## NP_001230268 lumican precursor, Sus scrofa

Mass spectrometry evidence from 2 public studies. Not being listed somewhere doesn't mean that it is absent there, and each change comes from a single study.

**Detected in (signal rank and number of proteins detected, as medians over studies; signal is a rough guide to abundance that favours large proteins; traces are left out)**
adenohypophysis | rank 720 of 2600 (1 study)
liver | rank 780 of 1500 (1 study)

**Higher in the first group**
GHR knockout vs wild type, in adenohypophysis of 6-month-old pigs: 2.5× (n=4)